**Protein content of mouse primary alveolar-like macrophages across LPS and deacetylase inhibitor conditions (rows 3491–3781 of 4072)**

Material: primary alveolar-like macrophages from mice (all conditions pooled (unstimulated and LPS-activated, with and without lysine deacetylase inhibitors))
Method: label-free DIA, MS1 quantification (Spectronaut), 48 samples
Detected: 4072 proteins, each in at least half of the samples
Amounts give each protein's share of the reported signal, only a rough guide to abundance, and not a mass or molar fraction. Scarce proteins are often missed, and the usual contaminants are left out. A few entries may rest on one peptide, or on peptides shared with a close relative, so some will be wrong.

Notch2; 19 ppm
Ppp1r12b; 19 ppm, detected in 40 of 48
Dhps; 19 ppm, detected in 35 of 48
Hsd11b1; 19 ppm, detected in 43 of 48
P2rx7; 19 ppm, detected in 43 of 48
Prag1; 18 ppm
Nup85; 18 ppm
Clec5a; 18 ppm, detected in 42 of 48
Glyr1; 18 ppm
Akirin2; 18 ppm, detected in 26 of 48
Rtf2; 18 ppm
Rgl3; 18 ppm
Uncharacterized protein KIAA0930 homolog (Q3UE31); 18 ppm
Cdc40; 18 ppm, detected in 40 of 48
Ppp6r3; 18 ppm, detected in 45 of 48
Cln5; 18 ppm, detected in 27 of 48
Mocos; 18 ppm
Xpc; 18 ppm, detected in 44 of 48
Gsk3a; 18 ppm
Psen2; 18 ppm, detected in 41 of 48
Pwp2; 18 ppm, detected in 43 of 48
Tp53bp1; 18 ppm
Ciao3; 18 ppm, detected in 27 of 48
Gbe1; 18 ppm
Cdk2ap2; 18 ppm, detected in 44 of 48
Wdr46; 18 ppm, detected in 43 of 48
F11r; 18 ppm, detected in 27 of 48
Noc4l; 18 ppm, detected in 35 of 48
Tns3; 18 ppm, detected in 29 of 48
Acaa1b; 18 ppm, detected in 42 of 48
Grb7; 18 ppm, detected in 47 of 48
Parp2; 18 ppm, detected in 44 of 48
Herpud1; 18 ppm, detected in 39 of 48
Thoc2; 18 ppm, detected in 38 of 48
Hexim1; 18 ppm, detected in 32 of 48
Enpp4; 18 ppm, detected in 47 of 48
Pip4p1; 18 ppm, detected in 38 of 48
Borcs6; 18 ppm, detected in 46 of 48
Ric8a; 18 ppm, detected in 47 of 48
Gch1; 18 ppm, detected in 36 of 48
Exoc2; 18 ppm
UPF0598 protein C8orf82 homolog (Q8VE95); 18 ppm, detected in 45 of 48
Timeless; 18 ppm, detected in 44 of 48
Spata13; 18 ppm, detected in 44 of 48
Rfxap; 18 ppm, detected in 38 of 48
Gins2; 18 ppm, detected in 44 of 48
Reps1; 18 ppm, detected in 47 of 48
Ncor1; 17 ppm, detected in 45 of 48
Prrc2b; 17 ppm, detected in 45 of 48
Rabl6; 17 ppm, detected in 47 of 48
Pou2f1; 17 ppm, detected in 41 of 48
Strip1; 17 ppm
Pcid2; 17 ppm, detected in 40 of 48
Usp7; 17 ppm, detected in 47 of 48
Pon3; 17 ppm, detected in 39 of 48
Lage3; 17 ppm
Baiap2; 17 ppm, detected in 47 of 48
Ccdc88a; 17 ppm
Mpc2; 17 ppm, detected in 38 of 48
Fam91a1; 17 ppm
Tcf20; 17 ppm
Irf5; 17 ppm
Rragd/Rragc; 17 ppm, detected in 47 of 48
Zcchc10; 17 ppm, detected in 30 of 48
Abitram; 17 ppm, detected in 47 of 48
Ca13; 17 ppm, detected in 40 of 48
Tmem245; 17 ppm, detected in 42 of 48
Irak3; 17 ppm, detected in 39 of 48
Cops3; 17 ppm, detected in 42 of 48
Gtf3c4; 17 ppm, detected in 34 of 48
Lyz1; 17 ppm, detected in 25 of 48
Akt1; 17 ppm, detected in 47 of 48
Myd88; 17 ppm
Morc3; 17 ppm
Gbp2; 17 ppm, detected in 43 of 48
Eif2d; 17 ppm, detected in 36 of 48
Ift20; 17 ppm, detected in 45 of 48
Usp25; 17 ppm, detected in 44 of 48
Fchsd1; 17 ppm, detected in 46 of 48
Tmco1; 17 ppm, detected in 47 of 48
Xrcc1; 17 ppm
Actr10; 17 ppm, detected in 35 of 48
Slc1a7; 17 ppm, detected in 44 of 48
Stard3; 17 ppm, detected in 34 of 48
Rasal3; 17 ppm, detected in 38 of 48
Rhot2; 17 ppm, detected in 41 of 48
Gtf2e2; 16 ppm, detected in 41 of 48
Pgk2; 16 ppm, detected in 40 of 48
Macrod1; 16 ppm, detected in 46 of 48
Ttc5; 16 ppm, detected in 31 of 48
UPF0449 protein C19orf25 homolog (Q9D7E4); 16 ppm, detected in 29 of 48
Gmip; 16 ppm
Prim1; 16 ppm, detected in 45 of 48
Stim2; 16 ppm
Hvcn1; 16 ppm, detected in 45 of 48
Med17; 16 ppm, detected in 46 of 48
Nlrx1; 16 ppm
Parp4; 16 ppm, detected in 47 of 48
Ap1g2; 16 ppm, detected in 45 of 48
Gtf3c5; 16 ppm
Ppig; 16 ppm
Gstk1; 16 ppm, detected in 38 of 48
Helz2; 16 ppm, detected in 47 of 48
Orc1; 16 ppm
Gmppa; 16 ppm, detected in 41 of 48
Nfkbie; 16 ppm, detected in 40 of 48
Map3k7; 16 ppm, detected in 42 of 48
Ankib1; 16 ppm, detected in 46 of 48
Atp7a; 16 ppm, detected in 42 of 48
Odr4; 16 ppm, detected in 39 of 48
Gtse1; 16 ppm
Gpalpp1; 16 ppm, detected in 34 of 48
Abcg2; 16 ppm, detected in 47 of 48
Anapc7; 16 ppm, detected in 39 of 48
Rabggta; 15 ppm
Chd1; 15 ppm, detected in 45 of 48
Osbpl11/Osbpl10; 15 ppm, detected in 39 of 48
Tnpo3; 15 ppm, detected in 26 of 48
Aplp2; 15 ppm, detected in 32 of 48
Med15; 15 ppm, detected in 47 of 48
Dennd4c; 15 ppm, detected in 46 of 48
Agap3; 15 ppm, detected in 39 of 48
Elp3; 15 ppm, detected in 26 of 48
Lrrc57; 15 ppm, detected in 25 of 48
Ipo8; 15 ppm, detected in 40 of 48
Airim; 15 ppm, detected in 47 of 48
Med4; 15 ppm, detected in 44 of 48
Wdr75; 15 ppm, detected in 42 of 48
Wdr33; 15 ppm, detected in 47 of 48
Zfand5; 15 ppm, detected in 35 of 48
Inhba; 15 ppm, detected in 38 of 48
Aatk; 15 ppm, detected in 46 of 48
Ercc1; 15 ppm, detected in 42 of 48
Tm9sf3; 15 ppm, detected in 38 of 48
Igsf5; 15 ppm, detected in 39 of 48
Sars2; 15 ppm
Gcc2; 15 ppm
Tmem50a; 15 ppm, detected in 45 of 48
Mbd3; 15 ppm, detected in 47 of 48
Acox3; 15 ppm
Paip1; 15 ppm, detected in 25 of 48
Sorbs1; 15 ppm, detected in 37 of 48
Mzt2; 15 ppm, detected in 26 of 48
Smyd3; 15 ppm
Phf23; 15 ppm, detected in 46 of 48
Ufsp2; 15 ppm, detected in 37 of 48
Fig4; 15 ppm, detected in 38 of 48
Mrps33; 14 ppm, detected in 30 of 48
Shkbp1; 14 ppm, detected in 35 of 48
Abl2; 14 ppm, detected in 42 of 48
Lztfl1; 14 ppm, detected in 39 of 48
Vps26b; 14 ppm, detected in 46 of 48
Ndufaf7; 14 ppm, detected in 32 of 48
Mettl3; 14 ppm, detected in 46 of 48
Hdhd2; 14 ppm, detected in 47 of 48
Tmem33; 14 ppm, detected in 33 of 48
Lsm5; 14 ppm, detected in 27 of 48
Tm2d2; 14 ppm, detected in 30 of 48
Arhgap26; 14 ppm, detected in 37 of 48
Rab11fip1; 14 ppm
Pip4k2c; 14 ppm, detected in 35 of 48
Herpud2; 14 ppm, detected in 25 of 48
Nudcd3; 14 ppm, detected in 46 of 48
Gstt1; 14 ppm, detected in 42 of 48
Nlrp3; 14 ppm, detected in 47 of 48
Tlk2; 14 ppm, detected in 45 of 48
Kif21b; 14 ppm
Hirip3; 14 ppm, detected in 44 of 48
Ints5; 14 ppm
Psmb5; 14 ppm, detected in 42 of 48
Exosc4; 14 ppm, detected in 45 of 48
Hspbp1; 14 ppm, detected in 28 of 48
Uncharacterized protein CXorf38 homolog (Q8C5K5); 14 ppm, detected in 43 of 48
Bax; 14 ppm
Micall1; 14 ppm, detected in 42 of 48
Tnfaip2; 14 ppm, detected in 40 of 48
Atg16l1; 14 ppm, detected in 46 of 48
Tecpr1; 14 ppm, detected in 46 of 48
Ccdc97; 14 ppm, detected in 45 of 48
Nsdhl; 14 ppm, detected in 41 of 48
Cd302; 14 ppm, detected in 24 of 48
Jagn1; 14 ppm
Kat7; 14 ppm, detected in 42 of 48
Tm9sf2; 14 ppm, detected in 29 of 48
Hspa13; 14 ppm, detected in 29 of 48
Gfm2; 14 ppm, detected in 47 of 48
Entpd7; 13 ppm, detected in 41 of 48
Tnfaip8l2; 13 ppm, detected in 31 of 48
Alkbh3; 13 ppm
Thada; 13 ppm
Rbm19; 13 ppm, detected in 39 of 48
Dync1li2; 13 ppm
F7; 13 ppm, detected in 34 of 48
Bst1; 13 ppm, detected in 31 of 48
Tk1; 13 ppm, detected in 25 of 48
Sdhd; 13 ppm, detected in 40 of 48
Rfc5; 13 ppm, detected in 47 of 48
Magt1; 13 ppm, detected in 26 of 48
Wapl; 13 ppm, detected in 42 of 48
Gtf2h2; 13 ppm
Wdr26; 13 ppm, detected in 47 of 48
Ppp4r3b; 13 ppm, detected in 27 of 48
Itgb5; 13 ppm, detected in 45 of 48
Pus7l; 13 ppm, detected in 28 of 48
Mrps35; 13 ppm, detected in 47 of 48
Cmss1; 13 ppm, detected in 34 of 48
Kif22; 13 ppm, detected in 45 of 48
Nom1; 13 ppm
Dapk1; 13 ppm, detected in 45 of 48
Marchf5; 13 ppm, detected in 30 of 48
Slx9; 13 ppm, detected in 46 of 48
Kif13a; 13 ppm, detected in 44 of 48
Clptm1; 13 ppm, detected in 37 of 48
Fes; 13 ppm, detected in 40 of 48
Ktn1; 13 ppm
Rin3; 13 ppm
Rbfa; 13 ppm, detected in 45 of 48
Akna; 13 ppm, detected in 45 of 48
Ap5m1; 13 ppm
Knop1; 13 ppm, detected in 27 of 48
Wdr91; 13 ppm, detected in 47 of 48
Man1a2; 13 ppm, detected in 44 of 48
Qsox2; 13 ppm, detected in 41 of 48
Gcat; 13 ppm, detected in 39 of 48
Rps6ka5; 13 ppm
Ppil3; 13 ppm, detected in 29 of 48
Tgfb1; 13 ppm, detected in 42 of 48
Casp2; 13 ppm, detected in 40 of 48
Mrpl27; 13 ppm, detected in 32 of 48
Nrp2; 13 ppm, detected in 38 of 48
Mios; 13 ppm, detected in 45 of 48
Ints6; 12 ppm
Msrb2; 12 ppm, detected in 25 of 48
Cit; 12 ppm, detected in 35 of 48
Mrm1; 12 ppm, detected in 38 of 48
Ntmt1; 12 ppm, detected in 46 of 48
Ntan1; 12 ppm, detected in 43 of 48
Utp20; 12 ppm, detected in 40 of 48
Smarcal1; 12 ppm, detected in 44 of 48
Gca; 12 ppm, detected in 47 of 48
Cd9; 12 ppm, detected in 39 of 48
Znf143; 12 ppm, detected in 45 of 48
Mpi; 12 ppm, detected in 45 of 48
Washc5; 12 ppm, detected in 47 of 48
Slfn9; 12 ppm, detected in 34 of 48
Znf740; 12 ppm, detected in 39 of 48
Cdk5rap2; 12 ppm, detected in 30 of 48
Kpna6; 12 ppm, detected in 31 of 48
Rps15; 12 ppm
Atxn1; 12 ppm, detected in 26 of 48
Mrpl23; 12 ppm, detected in 47 of 48
Grk6; 12 ppm, detected in 26 of 48
Nde1/Ndel1; 12 ppm, detected in 44 of 48
Slc38a2; 12 ppm, detected in 27 of 48
Keap1; 12 ppm, detected in 33 of 48
Dido1; 12 ppm, detected in 39 of 48
Dip2a; 12 ppm, detected in 43 of 48
Champ1; 12 ppm, detected in 46 of 48
Ccz1; 12 ppm, detected in 40 of 48
Slc25a46; 12 ppm, detected in 36 of 48
Slc27a4; 12 ppm, detected in 47 of 48
Slc15a3; 12 ppm, detected in 32 of 48
Ddx18; 12 ppm, detected in 37 of 48
Pcm1; 12 ppm, detected in 30 of 48
Wdr83; 12 ppm, detected in 36 of 48
Tab1; 12 ppm, detected in 29 of 48
Tnrc6b; 12 ppm
Arl6ip5; 12 ppm, detected in 31 of 48
Pno1; 12 ppm, detected in 47 of 48
Ints3; 12 ppm, detected in 47 of 48
Blm; 12 ppm
Erbin; 12 ppm, detected in 27 of 48
Nxn; 12 ppm, detected in 45 of 48
Sqle; 12 ppm, detected in 29 of 48
Uncharacterized protein C1orf198 homolog (Q8C3W1); 12 ppm, detected in 47 of 48
Scrib; 12 ppm, detected in 42 of 48
Stx18; 12 ppm, detected in 47 of 48
Alas1; 12 ppm, detected in 34 of 48
Fndc3b; 12 ppm, detected in 35 of 48
Ergic1; 12 ppm, detected in 40 of 48
Scamp4; 12 ppm, detected in 26 of 48
Cog2; 12 ppm, detected in 44 of 48
Ints2; 11 ppm
Slc1a5; 11 ppm, detected in 34 of 48
Pcif1; 11 ppm, detected in 30 of 48
Ppp2r5e; 11 ppm, detected in 42 of 48
B4galt1; 11 ppm, detected in 37 of 48
Pofut1; 11 ppm, detected in 35 of 48
Pdcd11; 11 ppm, detected in 33 of 48
Ppp1r11; 11 ppm, detected in 46 of 48
Senp3; 11 ppm, detected in 37 of 48